Drosophila melanogaster RpLP1 Large ribosomal subunit protein P1

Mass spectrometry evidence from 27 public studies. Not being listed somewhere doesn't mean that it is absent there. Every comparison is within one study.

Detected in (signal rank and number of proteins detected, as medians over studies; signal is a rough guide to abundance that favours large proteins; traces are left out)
embryo	#19 of 1600 (1 study)
prepupa	#60 of 6900 (1 study)
larva	#80 of 5100 (2 studies, 76 to 85)
S2 cells (Drosophila melanogaster with Cricket paralysis virus)	#48 of 750 (2 studies, 34 to 63)
S2 cells	#69 of 1400 (1 study)
testis	#190 of 5700 (1 study)
whole body	#150 of 3100 (3 studies, 78 to 560)
S2R+ cells	#250 of 4200 (1 study)
flight muscle	#200 of 2200 (1 study)
male accessory gland	#170 of 1500 (1 study)
head	#390 of 4600 (4 studies, 200 to 1100)
midgut	#260 of 1400 (3 studies, 170 to 480)
female reproductive tract	#300 of 1700 (1 study)
preblastoderm embryo extract	#610 of 2500 (1 study)
trachea	#400 of 700 (1 study)

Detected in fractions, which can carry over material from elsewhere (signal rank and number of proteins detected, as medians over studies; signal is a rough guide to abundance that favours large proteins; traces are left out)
L2-4 cells, cytoplasm	#12 of 3300 (1 study)
L2-4 cells, soluble nuclear extract	#13 of 3800 (1 study)
L2-4 cells, membranes	#16 of 3900 (1 study)
L2-4 cells, final pellet	#15 of 3300 (1 study)
embryo, nucleus	#17 of 3600 (1 study)
L2-4 cells, chromatin	#25 of 3400 (1 study)
Kc167 cells, nucleus	#36 of 3600 (1 study)
S2 cells, lipid droplets	#130 of 4100 (1 study)
brain, mitochondria	#250 of 2000 (1 study)

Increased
indirect flight muscles of adult Drosophila melanogaster | salm knockdown vs wild type | 1.8x (n=2)

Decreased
fat body of third instar Drosophila melanogaster larvae | POLγ exonuclease-deficient mtDNA mutator vs tamas wild-type control | 1.7x (n=4)

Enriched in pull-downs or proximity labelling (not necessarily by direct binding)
anti-GFP pull-downs from 0-2 h Drosophila melanogaster embryos expressing cytoplasmic GFP | GFP-Aub pull-down vs GFP alone | 3.2x (n=4)
anti-GFP pull-downs from 0-2 h Drosophila melanogaster embryos expressing cytoplasmic GFP | GFP-Aub pull-down in oskar mutant embryos vs GFP alone | 3.6x (n=4)
anti-HA pull-downs from body-wall carcass of third-instar Drosophila melanogaster larvae expressing the transgene in muscle (Mef2-GAL4) | HA-LUBEL 1-872 pull-down vs LacZ control | 5.8x (n=2)